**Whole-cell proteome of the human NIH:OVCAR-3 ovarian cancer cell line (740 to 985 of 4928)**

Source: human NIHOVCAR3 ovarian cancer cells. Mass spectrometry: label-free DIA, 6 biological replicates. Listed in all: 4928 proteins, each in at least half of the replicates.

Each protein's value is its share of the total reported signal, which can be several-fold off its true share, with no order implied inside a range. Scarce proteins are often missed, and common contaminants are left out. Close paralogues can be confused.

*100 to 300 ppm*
* ABCE1 – ATP-binding cassette sub-family E member 1
* ACADM – Medium-chain specific acyl-CoA dehydrogenase, mitochondrial
* ACAT2 – Acetyl-CoA acetyltransferase, cytosolic
* ACLY – ATP-citrate synthase
* ACO2 – Aconitate hydratase, mitochondrial
* ACTBL2 – Beta-actin-like protein 2
* ACTG1 – Actin, cytoplasmic 2
* ACTR1B/ACTR1A – Beta-centractin
* AIFM1 – Apoptosis-inducing factor 1, mitochondrial
* AIMP1 – Aminoacyl tRNA synthase complex-interacting multifunctional protein 1
* AK1 – Adenylate kinase isoenzyme 1
* ALG8 – Dolichyl pyrophosphate Glc1Man9GlcNAc2 alpha-1,3-glucosyltransferase
* AMPD2 – AMP deaminase 2
* APEH – Acylamino-acid-releasing enzyme
* APMAP – Adipocyte plasma membrane-associated protein
* APRT – Adenine phosphoribosyltransferase
* ARCN1 – Coatomer subunit delta
* ARF4 – ADP-ribosylation factor 4
* ARF6 – ADP-ribosylation factor 6
* ATAD1 – Outer mitochondrial transmembrane helix translocase
* ATP5ME – ATP synthase F(0) complex subunit e, mitochondrial
* ATP6V1A – V-type proton ATPase catalytic subunit A
* ATP6V1E1 – V-type proton ATPase subunit E 1
* BAIAP2 – BAR/IMD domain-containing adapter protein 2
* BPNT2 – Golgi-resident adenosine 3',5'-bisphosphate 3'-phosphatase
* BUB3 – Mitotic checkpoint protein BUB3
* BZW2 – eIF5-mimic protein 1
* CALU – Calumenin
* CAPNS1 – Calpain small subunit 1
* CAPRIN1 – Caprin-1
* CD9 – CD9 antigen
* CDC37 – Hsp90 co-chaperone Cdc37
* CDK11B/CDK11A – Cyclin-dependent kinase 11B
* CHERP – Calcium homeostasis endoplasmic reticulum protein
* CHMP5 – Charged multivesicular body protein 5
* CKAP4 – Cytoskeleton-associated protein 4
* CLIC4 – Chloride intracellular channel protein 4
* CLINT1 – Clathrin interactor 1
* CNOT1 – CCR4-NOT transcription complex subunit 1
* COL18A1 – Collagen alpha-1(XVIII) chain
* CORO1C – Coronin-1C
* CPSF6 – Cleavage and polyadenylation specificity factor subunit 6
* CPSF7 – Cleavage and polyadenylation specificity factor subunit 7
* CRKL – Crk-like protein
* CSNK2B – Casein kinase II subunit beta
* CTNNA2/CTNNA1 – Catenin alpha-2
* CTPS1 – CTP synthase 1
* CTTN – Src substrate cortactin
* CUTA – Protein CutA
* CYB5R3 – NADH-cytochrome b5 reductase 3
* DAD1 – Dolichyl-diphosphooligosaccharide--protein glycosyltransferase subunit DAD1
* DBI – Acyl-CoA-binding protein
* DDB2 – DNA damage-binding protein 2
* DDI2 – Protein DDI1 homolog 2
* DDT – D-dopachrome decarboxylase
* DDX17 – Probable ATP-dependent RNA helicase DDX17
* DDX39B – Spliceosome RNA helicase DDX39B
* DDX42 – ATP-dependent RNA helicase DDX42
* DDX6 – Probable ATP-dependent RNA helicase DDX6
* DENR – Density-regulated protein
* DHCR24 – Delta(24)-sterol reductase
* DHX30 – ATP-dependent RNA helicase DHX30
* DNAJA1 – DnaJ homolog subfamily A member 1
* DNAJC11 – DnaJ homolog subfamily C member 11
* DPM1 – Dolichol-phosphate mannosyltransferase subunit 1
* DPYSL5 – Dihydropyrimidinase-related protein 5
* DTYMK – Thymidylate kinase
* DUT – Deoxyuridine 5'-triphosphate nucleotidohydrolase, mitochondrial
* DYNC1LI1 – Cytoplasmic dynein 1 light intermediate chain 1
* DYNC1LI2 – Cytoplasmic dynein 1 light intermediate chain 2
* DYNLL1/DYNLL2 – Dynein light chain 1, cytoplasmic
* EDF1 – Endothelial differentiation-related factor 1
* EFTUD2 – 116 kDa U5 small nuclear ribonucleoprotein component
* EHD1 – EH domain-containing protein 1
* EIF2B4 – Translation initiation factor eIF2B subunit delta
* EIF3B – Eukaryotic translation initiation factor 3 subunit B
* EIF3D – Eukaryotic translation initiation factor 3 subunit D
* EIF3E – Eukaryotic translation initiation factor 3 subunit E
* EIF3H – Eukaryotic translation initiation factor 3 subunit H
* EIF3I – Eukaryotic translation initiation factor 3 subunit I
* EIF3M – Eukaryotic translation initiation factor 3 subunit M
* EIF4B – Eukaryotic translation initiation factor 4B
* EIF4E – Eukaryotic translation initiation factor 4E
* EIF5B – Eukaryotic translation initiation factor 5B
* ERP44 – Endoplasmic reticulum resident protein 44
* ESD – S-formylglutathione hydrolase
* ESYT2 – Extended synaptotagmin-2
* F11R – Junctional adhesion molecule A
* FARSB – Phenylalanine--tRNA ligase beta subunit
* FUBP3 – Far upstream element-binding protein 3
* FUS – RNA-binding protein FUS
* GAPVD1 – GTPase-activating protein and VPS9 domain-containing protein 1
* GAR1 – H/ACA ribonucleoprotein complex subunit 1
* GMFB – Glia maturation factor beta
* GNA13 – Guanine nucleotide-binding protein subunit alpha-13
* GNAS – Guanine nucleotide-binding protein G(s) subunit alpha isoforms short
* GNL3 – Guanine nucleotide-binding protein-like 3
* GPD2 – Glycerol-3-phosphate dehydrogenase, mitochondrial
* GPX4 – Phospholipid hydroperoxide glutathione peroxidase GPX4
* GRSF1 – G-rich sequence factor 1
* GTPBP4 – GTP-binding protein 4
* HACD2 – Very-long-chain (3R)-3-hydroxyacyl-CoA dehydratase 2
* HACD3 – Very-long-chain (3R)-3-hydroxyacyl-CoA dehydratase 3
* HADH – Hydroxyacyl-coenzyme A dehydrogenase, mitochondrial
* HCFC1 – Host cell factor 1
* HK1 – Hexokinase-1
* HMGB2 – High mobility group protein B2
* HNRNPR – Heterogeneous nuclear ribonucleoprotein R
* HPRT1 – Hypoxanthine-guanine phosphoribosyltransferase
* HUWE1 – E3 ubiquitin-protein ligase HUWE1
* HYOU1 – Hypoxia up-regulated protein 1
* IMPA1 – Inositol monophosphatase 1
* IQGAP1 – Ras GTPase-activating-like protein IQGAP1
* JPT2 – Jupiter microtubule associated homolog 2
* LAD1 – Ladinin-1
* LGALS1 – Galectin-1
* LMNB2 – Lamin-B2
* LONP1 – Lon protease homolog, mitochondrial
* MAGOH/MAGOHB – Protein mago nashi homolog
* MARS1 – Methionine--tRNA ligase, cytoplasmic
* MATR3 – Matrin-3
* MCM4 – DNA replication licensing factor MCM4
* MCM6 – DNA replication licensing factor MCM6
* MKI67 – Proliferation marker protein Ki-67
* MOGS – Mannosyl-oligosaccharide glucosidase
* MORF4L2 – Mortality factor 4-like protein 2
* MTPN – Myotrophin
* MYH10 – Myosin-10
* MYOF – Myoferlin
* NAA15 – N-alpha-acetyltransferase 15, NatA auxiliary subunit
* NCBP1 – Nuclear cap-binding protein subunit 1
* NDUFC2 – NADH dehydrogenase [ubiquinone] 1 subunit C2
* NDUFV2 – NADH dehydrogenase [ubiquinone] flavoprotein 2, mitochondrial
* NFIB – Nuclear factor 1 B-type
* NIBAN2 – Protein Niban 2
* NIT2 – Omega-amidase NIT2
* NOP56 – Nucleolar protein 56
* NOP58 – Nucleolar protein 58
* NOSIP – Nitric oxide synthase-interacting protein
* NSDHL – Sterol-4-alpha-carboxylate 3-dehydrogenase, decarboxylating
* NSF – Vesicle-fusing ATPase
* NSUN2 – RNA cytosine C(5)-methyltransferase NSUN2
* NUDT21 – Cleavage and polyadenylation specificity factor subunit 5
* NUP107 – Nuclear pore complex protein Nup107
* NUP85 – Nuclear pore complex protein Nup85
* OCIAD2 – OCIA domain-containing protein 2
* PAFAH1B2 – Platelet-activating factor acetylhydrolase IB subunit alpha2
* PAK4 – Serine/threonine-protein kinase PAK 4
* PCBD1 – Pterin-4-alpha-carbinolamine dehydratase
* PDAP1 – 28 kDa heat- and acid-stable phosphoprotein
* PDHA1 – Pyruvate dehydrogenase E1 component subunit alpha, somatic form, mitochondrial
* PDHB – Pyruvate dehydrogenase E1 component subunit beta, mitochondrial
* PDLIM7 – PDZ and LIM domain protein 7
* PFKM – ATP-dependent 6-phosphofructokinase, muscle type
* PGM3 – Phosphoacetylglucosamine mutase
* PGS1 – CDP-diacylglycerol--glycerol-3-phosphate 3-phosphatidyltransferase, mitochondrial
* PIK3C2A – Phosphatidylinositol 4-phosphate 3-kinase C2 domain-containing subunit alpha
* POR – NADPH--cytochrome P450 reductase
* PPAT – Amidophosphoribosyltransferase
* PPID – Peptidyl-prolyl cis-trans isomerase D
* PPP1R2 – Protein phosphatase inhibitor 2
* PRDX2 – Peroxiredoxin-2
* PRKAR2A – cAMP-dependent protein kinase type II-alpha regulatory subunit
* PRKCI – Protein kinase C iota type
* PRPF31 – U4/U6 small nuclear ribonucleoprotein Prp31
* PSIP1 – PC4 and SFRS1-interacting protein
* PSMB2 – Proteasome subunit beta type-2
* PSMB5 – Proteasome subunit beta type-5
* PSMD11 – 26S proteasome non-ATPase regulatory subunit 11
* PSMD3 – 26S proteasome non-ATPase regulatory subunit 3
* PSMD6 – 26S proteasome non-ATPase regulatory subunit 6
* PSMD7 – 26S proteasome non-ATPase regulatory subunit 7
* PSMG1 – Proteasome assembly chaperone 1
* PTBP2 – Polypyrimidine tract-binding protein 2
* PTPA – Serine/threonine-protein phosphatase 2A activator
* PTPN23 – Tyrosine-protein phosphatase non-receptor type 23
* PYGB – Glycogen phosphorylase, brain form
* RAD23A – UV excision repair protein RAD23 homolog A
* RAE1 – mRNA export factor RAE1
* RBM39 – RNA-binding protein 39
* RBM47 – RNA-binding protein 47
* RECQL – ATP-dependent DNA helicase Q1
* RER1 – Protein RER1
* RNPEP – Aminopeptidase B
* RRBP1 – Ribosome-binding protein 1
* RRM1 – Ribonucleoside-diphosphate reductase large subunit
* RSL1D1 – Ribosomal L1 domain-containing protein 1
* S100A2 – Protein S100-A2
* SAFB – Scaffold attachment factor B1
* SARS2 – Serine--tRNA ligase, mitochondrial
* SCEL – Sciellin
* SCP2 – Sterol carrier protein 2
* SEC11A – Signal peptidase complex catalytic subunit SEC11A
* SEC31A – Protein transport protein Sec31A
* SEC61B – Protein transport protein Sec61 subunit beta
* SF1 – Splicing factor 1
* SF3B2 – Splicing factor 3B subunit 2
* SKP1 – S-phase kinase-associated protein 1
* SLC25A1 – Tricarboxylate transport protein, mitochondrial
* SLC25A10 – Mitochondrial dicarboxylate carrier
* SLC25A11 – Mitochondrial 2-oxoglutarate/malate carrier protein
* SLC25A4 – ADP/ATP translocase 1
* SLC2A1 – Solute carrier family 2, facilitated glucose transporter member 1
* SNRNP200 – U5 small nuclear ribonucleoprotein 200 kDa helicase
* SNRPA1 – U2 small nuclear ribonucleoprotein A'
* SNRPB – Small nuclear ribonucleoprotein-associated proteins B and B'
* SNX2 – Sorting nexin-2
* SNX4 – Sorting nexin-4
* SPINT2 – Kunitz-type protease inhibitor 2
* SPTAN1 – Spectrin alpha chain, non-erythrocytic 1
* SRI – Sorcin
* SRRM2 – Serine/arginine repetitive matrix protein 2
* SRSF11 – Serine/arginine-rich splicing factor 11
* SRSF6 – Serine/arginine-rich splicing factor 6
* SRSF9 – Serine/arginine-rich splicing factor 9
* STRAP – Serine-threonine kinase receptor-associated protein
* SUCLG1 – Succinate--CoA ligase [ADP/GDP-forming] subunit alpha, mitochondrial
* SUPT16H – FACT complex subunit SPT16
* SYPL1 – Synaptophysin-like protein 1
* TBCA – Tubulin-specific chaperone A
* TMPO – Lamina-associated polypeptide 2, isoform alpha
* TOMM34 – Mitochondrial import receptor subunit TOM34
* TPD52 – Tumor protein D52
* TPM1 – Tropomyosin alpha-1 chain
* TRAP1 – Heat shock protein 75 kDa, mitochondrial
* TRIM25 – E3 ubiquitin/ISG15 ligase TRIM25
* TRMT112 – Multifunctional methyltransferase subunit TRM112-like protein
* TUBAL3/TUBA4A/TUBA1C/… – Tubulin alpha chain-like 3
* TXNDC5 – Thioredoxin domain-containing protein 5
* TXNL1 – Thioredoxin-like protein 1
* TXNRD1 – Thioredoxin reductase 1, cytoplasmic
* UBE2D3/UBE2D2 – Ubiquitin-conjugating enzyme E2 D3
* UBE2I – SUMO-conjugating enzyme UBC9
* UBTF – Nucleolar transcription factor 1
* UBXN1 – UBX domain-containing protein 1
* UPF1 – Regulator of nonsense transcripts 1
* UPP1 – Uridine phosphorylase 1
* VAV2 – Guanine nucleotide exchange factor VAV2
* VCAN – Versican core protein
* WARS1 – Tryptophan--tRNA ligase, cytoplasmic
* WDR43 – WD repeat-containing protein 43
* XRN2 – 5'-3' exoribonuclease 2
* ZC3H11A – Zinc finger CCCH domain-containing protein 11A
* ZNF207 – BUB3-interacting and GLEBS motif-containing protein ZNF207
* ZNRD2 – Protein ZNRD2
* ZYX – Zyxin